Title: FARS2 (Phenylalanyl-tRNA synthetase 2, mitochondrial) in Chlorocebus sabaeus

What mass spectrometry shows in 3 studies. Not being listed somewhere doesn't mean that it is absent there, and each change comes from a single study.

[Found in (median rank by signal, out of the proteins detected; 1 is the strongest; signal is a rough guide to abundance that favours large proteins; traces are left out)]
* COS-7 cells; no. 2200 of 7900 (1 study)
* Vero E6 cells; no. 2900 of 5100 (2 studies, 2700 to 3100)
* Vero E6 cells (Chlorocebus sabaeus with Severe acute respiratory syndrome coronavirus 2); no. 3200 of 6100 (1 study)